**GTP-binding protein (GBP), Oryza sativa**

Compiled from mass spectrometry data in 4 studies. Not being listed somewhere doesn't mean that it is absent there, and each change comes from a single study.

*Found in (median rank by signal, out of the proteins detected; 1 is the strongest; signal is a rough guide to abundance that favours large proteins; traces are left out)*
- seedling — rank 510 of 4200 (1 study)
- shoot — rank 540 of 4300 (1 study)
- shoot (Oryza sativa with Rhizoctonia solani) — rank 570 of 4300 (1 study)
- leaf — rank 3700 of 8200 (2 studies, 3400 to 4000)

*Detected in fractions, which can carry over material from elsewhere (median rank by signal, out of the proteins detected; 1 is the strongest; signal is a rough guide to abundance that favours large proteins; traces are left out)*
- shoot, extracellular vesicles — rank 470 of 3900 (1 study)
- shoot, extracellular vesicles (Oryza sativa with Rhizoctonia solani) — rank 460 of 3300 (1 study)